Macaca mulatta Peptidase inhibitor 15 (PI15)

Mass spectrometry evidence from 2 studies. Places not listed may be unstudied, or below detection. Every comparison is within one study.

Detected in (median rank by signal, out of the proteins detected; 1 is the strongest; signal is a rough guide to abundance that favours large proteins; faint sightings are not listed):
- aortic arch — #1500 of 4800 (1 study)
- carotid artery — #2200 of 4500 (1 study)
- femoral artery — #2000 of 3500 (1 study)

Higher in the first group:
- albumin-depleted amniotic fluid from pregnant rhesus macaques | gestation day 110 vs day 85 | 5.1-fold (n=7)
- albumin-depleted amniotic fluid from pregnant rhesus macaques | gestation day 135 vs day 85 | 6.6-fold (n=7)